# High mobility group protein B4 (Hmgb4), Mus musculus [Q6P8W9]

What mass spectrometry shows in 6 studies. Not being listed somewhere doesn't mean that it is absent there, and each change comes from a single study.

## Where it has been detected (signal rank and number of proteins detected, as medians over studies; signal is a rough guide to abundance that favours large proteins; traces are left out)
  testis — no. 2600 of 5900 (3 studies, 2300 to 2700)
  round spermatids — no. 3700 of 6100 (2 studies, 3400 to 4100)

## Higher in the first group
  round spermatids vs late diplotene spermatocytes [sorted male germ cells from mouse testis]: quantified only in Round spermatids (n=3)
  early pachytene vs zygotene spermatocytes [sorted male germ cells from mouse testis]: 2.2× (n=3)

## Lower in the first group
  Mov10l1 conditional knockout vs littermate control [testes of adult mice]: quantified only in Control (n=5)
  NHWD870 (4 mg/kg, 3 weeks) vs untreated [testis of six-week-old male C57 mice]: 2.4× (n=3)